UQCRC1 Ubiquinol-cytochrome c reductase core protein 1, Oryctolagus cuniculus

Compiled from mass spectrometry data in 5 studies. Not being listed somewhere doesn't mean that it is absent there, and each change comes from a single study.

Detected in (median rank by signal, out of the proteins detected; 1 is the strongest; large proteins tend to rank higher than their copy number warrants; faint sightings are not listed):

• heart left ventricle: rank 86 of 4300 (1 study)
• liver: rank 280 of 800 (2 studies, 260 to 310)
• liver (Oryctolagus cuniculus with Rabbit haemorrhagic disease virus): rank 640 of 1200 (1 study)

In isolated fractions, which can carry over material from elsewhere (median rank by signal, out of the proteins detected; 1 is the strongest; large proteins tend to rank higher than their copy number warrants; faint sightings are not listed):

• sperm, membranes: rank 120 of 680 (1 study)